Title: GlcCer 40:1

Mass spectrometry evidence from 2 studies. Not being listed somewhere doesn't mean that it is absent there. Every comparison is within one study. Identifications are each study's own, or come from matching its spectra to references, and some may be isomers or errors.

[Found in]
- Hep3B cells (Homo sapiens) [1 study]
- lung airways (Mus musculus) [1 study]

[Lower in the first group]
- oleic acid (24 h) vs basal medium, in wild-type PNPLA3 cells — human Hep3B cells expressing wild-type PNPLA3 — 2.2× (n=12)